Mical2 ([F-actin]-monooxygenase MICAL2), Rattus norvegicus

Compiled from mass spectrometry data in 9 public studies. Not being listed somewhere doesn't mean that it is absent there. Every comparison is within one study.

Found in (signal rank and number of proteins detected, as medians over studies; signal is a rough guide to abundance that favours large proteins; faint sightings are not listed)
* cardiomyocytes; rank 1500 of 4200 (2 studies, 900 to 2000)
* bone marrow mesenchymal stromal cells; rank 2000 of 7300 (1 study)
* primitive heart tube; rank 2300 of 7100 (1 study)
* cardiac fibroblasts; rank 1400 of 2800 (1 study)
* atrial cardiomyocytes; rank 2500 of 4400 (1 study)
* Sertoli cells; rank 2500 of 4400 (1 study)
* heart; rank 3900 of 6700 (1 study)

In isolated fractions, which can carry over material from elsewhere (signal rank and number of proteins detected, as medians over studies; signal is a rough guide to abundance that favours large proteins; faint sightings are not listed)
* L6 myoblasts, membranes; rank 300 of 6200 (1 study)

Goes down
* 3 days of differentiation vs undifferentiated myoblasts — membrane-enriched fraction of rat L6 myoblast cell line differentiated into myotubes — 1.4x (n=3)
* 7-day myotubes vs undifferentiated myoblasts — membrane-enriched fraction of rat L6 myoblast cell line differentiated into myotubes — 3.2x (n=3)
* BPH model (castration plus testosterone propionate) vs sham operation — ventral prostate of adult male Sprague-Dawley rats — quantified only in sham control (n=3)

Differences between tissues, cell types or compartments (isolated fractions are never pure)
* cardiac fibroblasts vs cardiomyocytes — Rattus norvegicus — 1.7x higher (n=3)